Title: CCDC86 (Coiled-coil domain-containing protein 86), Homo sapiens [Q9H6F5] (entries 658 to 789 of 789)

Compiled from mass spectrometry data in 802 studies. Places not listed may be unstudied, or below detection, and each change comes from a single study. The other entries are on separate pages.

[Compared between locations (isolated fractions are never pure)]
* Homo sapiens foreskin fibroblasts; nuclear vs cytoplasmic fraction, mock-infected: 16-fold higher (n=3)
* Homo sapiens HEK293F cells; nuclear fraction vs cytoplasmic fraction: 26-fold higher (n=4)
* human HEK293T cells expressing cleavable epitope-tagged REEP5; microsomes vs cell lysate: 3.7-fold higher (n=3)
* human HEK293T cells expressing cleavable epitope-tagged SEC61b; microsomes vs cell lysate: 3.5-fold higher (n=3)
* Homo sapiens; HT-29 cells vs iPSCs: 1.5-fold higher (n=3)
* Homo sapiens; Huh-7 Lunet hepatoma cells vs HEK293 cells: 1.5-fold higher (n=4)
* Homo sapiens; hiPS cells vs HEK293 cells, both carrying inducible KRAB-dCas9: 1.9-fold lower (n=3)
* human neural stem cells; nucleus vs whole cell input: 2.6-fold higher (n=4)
* human neural stem cells; nucleus vs cytosol: 3.9-fold higher (n=4)
* Homo sapiens; hSYN1::dTomato+ neurons vs SOX2::EGFP+ progenitors at day 40: 1.5-fold lower (n=3)
* Homo sapiens; hSYN1::dTomato+ neurons vs SOX2::EGFP+ progenitors at day 60: 1.4-fold lower (n=3)
* Homo sapiens; hSYN1::dTomato+ neurons vs SOX2::EGFP+ progenitors at day 90: 1.3-fold lower (n=3)
* Homo sapiens; RKO cells vs iPSCs: 2-fold higher (n=3)
* Homo sapiens; SCC-25 cells vs HSC-6 cells: 1.6-fold lower (n=3)

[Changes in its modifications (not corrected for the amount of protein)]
* K212 acetylation (Q9H6F5): human JJN3 multiple myeloma cells; KANSL2 knockout vs wild type: 1.4-fold higher (n=4)
* K225 acetylation (Q9H6F5): human HAP1 cells; MS-275 (3 µM, 6 h) vs untreated: 1.3-fold lower (n=3)
* K225 acetylation (Q9H6F5): human HAP1 cells; MS-275 (3 µM, 24 h) vs untreated: 1.3-fold lower (n=3)
* S102 phosphorylation (Q9H6F5): human 5637 bladder cancer cells; hypoxia and glucose deprivation vs normoxia and glucose-replete: 4.3-fold lower (n=3)
* S102 phosphorylation (Q9H6F5): human Jurkat T cells; activation for 6 h vs unstimulated: 2-fold higher (n=3)
* S102 phosphorylation (Q9H6F5): human PANC-1 pancreatic carcinoma cells; vvDD-IL2 vaccinia virus infection vs mock: 1.5-fold lower (n=4)
* S102 phosphorylation (Q9H6F5): human retinal pigment epithelial cells; USP7 inhibitor (4 h) vs untreated: 1.4-fold lower (n=2)
* S102 phosphorylation (Q9H6F5): human retinal pigment epithelial cells; okadaic acid vs untreated: 1.4-fold lower (n=3)
* S102 phosphorylation (Q9H6F5): human RPE1 epithelial cells; DYRK1B-SFB overexpression (doxycycline, 36 h) vs DYRK1B control line: 1.8-fold lower (n=2)
* S102 phosphorylation (Q9H6F5): human SW-480 colorectal adenocarcinoma cells; LB-100 (4 µM, 12 h) vs untreated: 1.9-fold lower (n=4)
* S102 phosphorylation (Q9H6F5): human T24 bladder cancer cells; hypoxia and glucose deprivation vs normoxia and glucose-replete: 2.1-fold lower (n=3)
* S102 and/or S113 phosphorylation (Q9H6F5): human iPSC-derived alveolar epithelial type 2 cells carrying doxycycline-inducible KRAS G12D; doxycycline-induced KRAS G12D vs vehicle: 1.3-fold lower (n=4)
* S110 phosphorylation (Q9H6F5): human NCI-H358 lung cancer cells; MRTX1257 (72 h) vs DMSO: 1.5-fold lower (n=4)
* S110 phosphorylation (Q9H6F5): human Jurkat T cells; activation for 15 min vs unstimulated: 2.1-fold higher (n=3)
* S110 phosphorylation (Q9H6F5): human RPE1 epithelial cells; DYRK1B-SFB overexpression (doxycycline, 36 h) vs DYRK1B control line: 1.7-fold lower (n=2)
* S110 phosphorylation (Q9H6F5): human SW-480 colorectal adenocarcinoma cells; LB-100 (4 µM, 12 h) vs untreated: 4.2-fold lower (n=4)
* S110 phosphorylation (Q9H6F5): human SW837 colorectal cancer cells; MRTX1257 (72 h) vs DMSO: 1.5-fold lower (n=4)
* S110 phosphorylation (Q9H6F5): human U251 glioblastoma cells; 10 µM L41 (72 h) vs untreated: 2.5-fold lower (n=4)
* S113 phosphorylation (Q9H6F5): human retinal pigment epithelial cells; USP7 inhibitor (2 h) vs untreated: 1.4-fold lower (n=3)
* S113 phosphorylation (Q9H6F5): human retinal pigment epithelial cells; USP7 inhibitor (4 h) vs untreated: 1.4-fold lower (n=2)
* S113 phosphorylation (Q9H6F5): differentiated human SGBS adipocytes at day 12 vs human SGBS preadipocytes; differentiated adipocytes (solvent) vs preadipocytes: 1.7-fold lower (n=4)
* S113 phosphorylation (Q9H6F5): orthotopic xenograft tumours of human HPAF-II pancreatic cancer cells in NSG mice; ETC-159 (56 h) vs vehicle: 2.8-fold lower (n=5)
* S128 phosphorylation (Q9H6F5): human cardiac myocytes (HCM) in culture; 10% serum (10 min) vs untreated: 3-fold lower (n=4)
* S128 phosphorylation (Q9H6F5): human NCI-H358 lung cancer cells; MRTX1257 (24 h) vs DMSO: 1.4-fold lower (n=4)
* S128 phosphorylation (Q9H6F5): human ML-1 cells; 10% serum (10 min) vs untreated: 1.7-fold lower (n=4)
* S128 phosphorylation (Q9H6F5): human pancreatic ductal adenocarcinoma cells; copanlisib (24 h) vs vehicle control (24 h): 2.2-fold lower (n=3)
* S128 phosphorylation (Q9H6F5): human pancreatic ductal adenocarcinoma cells; copanlisib plus subasumstat (24 h) vs vehicle control (24 h): 2-fold lower (n=3)
* S160 phosphorylation (Q9H6F5): human OVCAR5 ovarian cancer cells; cisplatin for 24 h vs untreated, V5 control cells: 2-fold lower (n=4)
* S160 phosphorylation (Q9H6F5): human OVCAR5 ovarian cancer cells; cisplatin for 24 h vs untreated, V5-CT45 cells: 2-fold lower (n=4)
* S18 phosphorylation (Q9H6F5): mononuclear cells from acute myeloid leukemia patient blood, snap-frozen; overnight delay vs direct processing, both snap-frozen: 3.4-fold lower (n=2)
* S18 phosphorylation (Q9H6F5): human OVCAR5 ovarian cancer cells; cisplatin for 24 h vs untreated, V5-CT45 cells: 1.9-fold lower (n=4)
* S18 phosphorylation (Q9H6F5): human retinal pigment epithelial cells; okadaic acid vs untreated: 1.3-fold lower (n=3)
* S18 phosphorylation (Q9H6F5): human RPE-1 retinal pigment epithelial cells; kinase-dead DYRK1A(K188R)-SFB vs wild-type DYRK1A-SFB overexpression: 1.4-fold lower (n=4)
* S18 phosphorylation (Q9H6F5): differentiated human SGBS adipocytes at day 12; 2 µM rosiglitazone vs solvent control: quantified only in rosiglitazone (n=4)
* S18 phosphorylation (Q9H6F5): differentiated human SGBS adipocytes at day 12 vs human SGBS preadipocytes; differentiated adipocytes (solvent) vs preadipocytes: quantified only in preadipocytes (n=4)
* S18 phosphorylation (Q9H6F5): human pluripotent stem cells differentiating into cerebral organoids; 8 days vs 0 min of differentiation: 1.3-fold lower (n=4)
* S18 phosphorylation (Q9H6F5): human SW-480 colorectal adenocarcinoma cells; LB-100 (4 µM, 12 h) vs untreated: 1.5-fold lower (n=4)
* S18 phosphorylation (Q9H6F5): human SW837 colorectal cancer cells; MRTX1257 (72 h) vs DMSO: 1.3-fold lower (n=4)
* S18 and/or S21 phosphorylation (Q9H6F5): human liver cancer cells; PIM3 overexpression vs control: 2.7-fold lower (n=3)
* S21 phosphorylation (Q9H6F5): human A549-ACE2 cells; SARS-CoV-2 infection (24 h) vs mock: 2-fold lower (n=3)
* S217 phosphorylation (Q9H6F5): human BL-2 Burkitt lymphoma cells; 30 min anti-IgM stimulation vs unstimulated, both with DMSO solvent: 6.3-fold higher (n=2)
* S217 phosphorylation (Q9H6F5): human D425 medulloblastoma cells; bFGF (50 ng/ml, 5 min) vs PBS, both with DMSO pretreatment: 1.5-fold higher (n=3)
* S217 phosphorylation (Q9H6F5): human D425 medulloblastoma cells; bFGF (50 ng/ml, 5 min) vs PBS, both with Prostetin pretreatment: 1.8-fold higher (n=3)
* S217 phosphorylation (Q9H6F5): human NCI-H358 lung cancer cells; MRTX1257 (24 h) vs DMSO: 5.7-fold lower (n=4)
* S217 phosphorylation (Q9H6F5): human Jurkat T cells; activation for 15 min vs unstimulated: 5-fold higher (n=3)
* S217 phosphorylation (Q9H6F5): human Jurkat T cells; activation for 6 h vs unstimulated: 12-fold higher (n=3)
* S217 phosphorylation (Q9H6F5): human MIA PaCa-2 pancreatic cancer cells; MRTX1257 (24 h) vs DMSO: 2.2-fold lower (n=4)
* S217 phosphorylation (Q9H6F5): human PANC-1 pancreatic carcinoma cells; vvDD-IL2 vaccinia virus infection vs mock: 1.5-fold higher (n=4)
* S217 phosphorylation (Q9H6F5): human retinal pigment epithelial cells; USP7 inhibitor (2 h) vs untreated: 1.9-fold higher (n=3)
* S217 phosphorylation (Q9H6F5): human retinal pigment epithelial cells; okadaic acid vs untreated: 2.1-fold higher (n=3)
* S217 phosphorylation (Q9H6F5): CMAS knockout THP-1 macrophages stimulated with LPS; lipid-tethered Siglec-9 glycopolypeptide vs vehicle, both with LPS for 5 min: 1.9-fold higher (n=3)
* S218 phosphorylation (Q9H6F5): human BL-2 Burkitt lymphoma cells; 30 min anti-IgM stimulation vs unstimulated, both with DMSO solvent: 7.2-fold higher (n=2)
* S24 phosphorylation (Q9H6F5): human HCT116 cells; Salmonella infection (30 min) vs uninfected: 2.3-fold lower (n=3)
* S24 phosphorylation (Q9H6F5): human HCT116 cells; Salmonella infection (2 h) vs uninfected: 2.7-fold lower (n=3)
* S255 phosphorylation (Q9H6F5): human pancreatic ductal adenocarcinoma cells; copanlisib (24 h) vs vehicle control (24 h): 2.2-fold lower (n=3)
* S255 phosphorylation (Q9H6F5): human pancreatic ductal adenocarcinoma cells; copanlisib plus subasumstat (24 h) vs vehicle control (24 h): 2.4-fold lower (n=3)
* S255 phosphorylation (Q9H6F5): human SW-480 colorectal adenocarcinoma cells; LB-100 (4 µM, 12 h) vs untreated: 8.5-fold higher (n=4)
* S47 phosphorylation (Q9H6F5): human 5637 bladder cancer cells; hypoxia and glucose deprivation vs normoxia and glucose-replete: 1.9-fold lower (n=3)
* S47 phosphorylation (Q9H6F5): human 59M ovarian cancer cells; CT45 siRNA vs control siRNA, untreated: 7.8-fold lower (n=4)
* S47 phosphorylation (Q9H6F5): human Jurkat T cells; activation for 6 h vs unstimulated: 1.5-fold lower (n=3)
* S47 phosphorylation (Q9H6F5): human retinal pigment epithelial cells; okadaic acid vs untreated: 1.3-fold lower (n=3)
* S47 phosphorylation (Q9H6F5): human SW-480 colorectal adenocarcinoma cells; LB-100 (4 µM, 12 h) vs untreated: 1.5-fold lower (n=4)
* S47 phosphorylation (Q9H6F5): human SW837 colorectal cancer cells; MRTX1257 (24 h) vs DMSO: 1.4-fold lower (n=4)
* S47 phosphorylation (Q9H6F5): human SW837 colorectal cancer cells; MRTX1257 (72 h) vs DMSO: 1.4-fold lower (n=4)
* S47 phosphorylation (Q9H6F5): orthotopic xenograft tumours of human HPAF-II pancreatic cancer cells in NSG mice; ETC-159 (56 h) vs vehicle: 1.7-fold lower (n=5)
* S50 phosphorylation (Q9H6F5): human A549-ACE2 cells; SARS-CoV-2 infection (24 h) vs mock: 1.9-fold lower (n=3)
* S50 phosphorylation (Q9H6F5): human retinal pigment epithelial cells; okadaic acid vs untreated: 1.6-fold higher (n=3)
* S58 phosphorylation (Q9H6F5): human 5637 bladder cancer cells; hypoxia and glucose deprivation vs normoxia and glucose-replete: 3.8-fold lower (n=3)
* S58 phosphorylation (Q9H6F5): human BE(2)-C MYCN-amplified neuroblastoma cells; vincristine vs untreated: 3.1-fold lower (n=3)
* S58 phosphorylation (Q9H6F5): human BL-2 Burkitt lymphoma cells; 30 min anti-IgM stimulation vs unstimulated, both with DMSO solvent: 1.3-fold lower (n=2)
* S58 phosphorylation (Q9H6F5): human NCI-H358 lung cancer cells; MRTX1257 (24 h) vs DMSO: 1.8-fold lower (n=4)
* S58 phosphorylation (Q9H6F5): human Jurkat T cells; activation for 6 h vs unstimulated: 1.6-fold higher (n=3)
* S58 phosphorylation (Q9H6F5): human OVCAR5 ovarian cancer cells; cisplatin for 24 h vs untreated, V5 control cells: 2.2-fold lower (n=4)
* S58 phosphorylation (Q9H6F5): human retinal pigment epithelial cells; USP7 inhibitor (2 h) vs untreated: 1.7-fold lower (n=3)
* S58 phosphorylation (Q9H6F5): human retinal pigment epithelial cells; USP7 inhibitor (4 h) vs untreated: 2.1-fold lower (n=2)
* S58 phosphorylation (Q9H6F5): human retinal pigment epithelial cells; okadaic acid vs untreated: 1.5-fold lower (n=3)
* S58 phosphorylation (Q9H6F5): human RPE1 epithelial cells; DYRK1B-SFB overexpression (doxycycline, 36 h) vs DYRK1B control line: 1.7-fold lower (n=2)
* S58 phosphorylation (Q9H6F5): human RPE-1 retinal pigment epithelial cells; DYRK1A(WT)-SFB overexpression vs parental: 1.3-fold higher (n=4)
* S58 phosphorylation (Q9H6F5): human RPE-1 retinal pigment epithelial cells; kinase-dead DYRK1A(K188R)-SFB vs wild-type DYRK1A-SFB overexpression: 1.4-fold lower (n=4)
* S58 phosphorylation (Q9H6F5): differentiated human SGBS adipocytes at day 12 vs human SGBS preadipocytes; differentiated adipocytes (solvent) vs preadipocytes: 48-fold lower (n=4)
* S58 phosphorylation (Q9H6F5): human pluripotent stem cells differentiating into cerebral organoids; 4 days vs 0 min of differentiation: 1.5-fold lower (n=4)
* S58 phosphorylation (Q9H6F5): human pluripotent stem cells differentiating into cerebral organoids; 8 days vs 0 min of differentiation: 1.9-fold lower (n=4)
* S58 phosphorylation (Q9H6F5): human SW-480 colorectal adenocarcinoma cells; LB-100 (4 µM, 12 h) vs untreated: 1.7-fold lower (n=4)
* S58 phosphorylation (Q9H6F5): human SW837 colorectal cancer cells; MRTX1257 (24 h) vs DMSO: 1.9-fold lower (n=4)
* S58 phosphorylation (Q9H6F5): orthotopic xenograft tumours of human HPAF-II pancreatic cancer cells in NSG mice; ETC-159 (56 h) vs vehicle: 19-fold lower (n=5)
* S66 phosphorylation (Q9H6F5): human 5637 bladder cancer cells; hypoxia and glucose deprivation vs normoxia and glucose-replete: quantified only in 5637 normoxia (n=3)
* S66 phosphorylation (Q9H6F5): human HMEC-1 microvascular endothelial cells; calcium ionophore-derived EVs (30 min) vs PBS: 1.5-fold higher (n=3)
* S69 phosphorylation (Q9H6F5): human 5637 bladder cancer cells; hypoxia and glucose deprivation vs normoxia and glucose-replete: quantified only in 5637 normoxia (n=3)
* S69 phosphorylation (Q9H6F5): human BE(2)-C MYCN-amplified neuroblastoma cells; vincristine vs untreated: 4.3-fold lower (n=3)
* S69 phosphorylation (Q9H6F5): human retinal pigment epithelial cells; okadaic acid vs untreated: 1.3-fold lower (n=3)
* S69 phosphorylation (Q9H6F5): human RPE1 epithelial cells; DYRK1B-SFB overexpression (doxycycline, 36 h) vs DYRK1B control line: 1.5-fold lower (n=2)
* S69 phosphorylation (Q9H6F5): human pluripotent stem cells differentiating into cerebral organoids; 8 days vs 0 min of differentiation: 1.4-fold lower (n=4)
* S69 phosphorylation (Q9H6F5): human SW-480 colorectal adenocarcinoma cells; LB-100 (4 µM, 12 h) vs untreated: 1.7-fold lower (n=4)
* S80 phosphorylation (Q9H6F5): human 5637 bladder cancer cells; hypoxia and glucose deprivation vs normoxia and glucose-replete: 3.5-fold lower (n=3)
* S80 phosphorylation (Q9H6F5): human 59M ovarian cancer cells; CT45 siRNA vs control siRNA, carboplatin: 1.8-fold higher (n=4)
* S80 phosphorylation (Q9H6F5): human Jurkat T cells; activation for 6 h vs unstimulated: 2-fold higher (n=3)
* S80 phosphorylation (Q9H6F5): human OVCAR5 ovarian cancer cells; cisplatin for 24 h vs untreated, V5-CT45 cells: 1.9-fold higher (n=4)
* S80 phosphorylation (Q9H6F5): human RPE1 epithelial cells; DYRK1B-SFB overexpression (doxycycline, 36 h) vs DYRK1B control line: 1.8-fold lower (n=2)
* S80 phosphorylation (Q9H6F5): differentiated human SGBS adipocytes at day 12; 2 µM rosiglitazone vs solvent control: 2.2-fold higher (n=4)
* S80 phosphorylation (Q9H6F5): differentiated human SGBS adipocytes at day 12 vs human SGBS preadipocytes; differentiated adipocytes (solvent) vs preadipocytes: 1.8-fold lower (n=4)
* S80 phosphorylation (Q9H6F5): human SW-480 colorectal adenocarcinoma cells; LB-100 (4 µM, 12 h) vs untreated: 1.8-fold lower (n=4)
* S80 phosphorylation (Q9H6F5): orthotopic xenograft tumours of human HPAF-II pancreatic cancer cells in NSG mice; ETC-159 (56 h) vs vehicle: 2.1-fold lower (n=5)
* S91 phosphorylation (Q9H6F5): human BE(2)-C MYCN-amplified neuroblastoma cells; vincristine vs untreated: 3-fold lower (n=3)
* S91 phosphorylation (Q9H6F5): human HMEC-1 microvascular endothelial cells; cardiac progenitor cell EVs (30 min) vs PBS: 1.5-fold higher (n=3)
* S91 phosphorylation (Q9H6F5): human HMEC-1 microvascular endothelial cells; calcium ionophore-derived EVs (30 min) vs PBS: 1.6-fold higher (n=3)
* S91 phosphorylation (Q9H6F5): mononuclear cells from acute myeloid leukemia patient blood, snap-frozen; overnight delay vs direct processing, both snap-frozen: 4.4-fold lower (n=2)
* S91 phosphorylation (Q9H6F5): human RPE1 epithelial cells; DYRK1B-SFB overexpression (doxycycline, 36 h) vs DYRK1B control line: 1.4-fold lower (n=2)
* S91 phosphorylation (Q9H6F5): human SW-480 colorectal adenocarcinoma cells; LB-100 (4 µM, 12 h) vs untreated: 1.9-fold lower (n=4)
* T182 phosphorylation (Q9H6F5): human OVCAR5 ovarian cancer cells; cisplatin for 24 h vs untreated, V5 control cells: 1.8-fold lower (n=4)
* T344 phosphorylation (Q9H6F5): human BL-2 Burkitt lymphoma cells; 30 min anti-IgM stimulation vs unstimulated, both with DMSO solvent: 1.9-fold lower (n=2)
* T42 phosphorylation (Q9H6F5): human MIA PaCa-2 cells; 10% serum (10 min) vs untreated: 170-fold higher (n=4)
* T65 phosphorylation (Q9H6F5): human 5637 bladder cancer cells; hypoxia and glucose deprivation vs normoxia and glucose-replete: quantified only in 5637 normoxia (n=3)
* T65 phosphorylation (Q9H6F5): human A549 cells; HBSS starvation (1 h) vs fed DMEM: 1.7-fold higher (n=6)
* T65 phosphorylation (Q9H6F5): human BL-2 Burkitt lymphoma cells; 30 min anti-IgM stimulation vs unstimulated, both with DMSO solvent: 1.5-fold lower (n=2)
* T65 phosphorylation (Q9H6F5): human NCI-H358 lung cancer cells; MRTX1257 (72 h) vs DMSO: 1.3-fold lower (n=4)
* T65 phosphorylation (Q9H6F5): human MCF-7 breast cancer cells; FGF4 (1 h) vs untreated: 10-fold lower (n=3)
* T65 phosphorylation (Q9H6F5): human pancreatic ductal adenocarcinoma cells; copanlisib plus subasumstat (24 h) vs vehicle control (24 h): 1.7-fold lower (n=3)
* T65 and/or S69 phosphorylation (Q9H6F5): human HMEC-1 microvascular endothelial cells; calcium ionophore-derived EVs (30 min) vs PBS: 1.5-fold higher (n=3)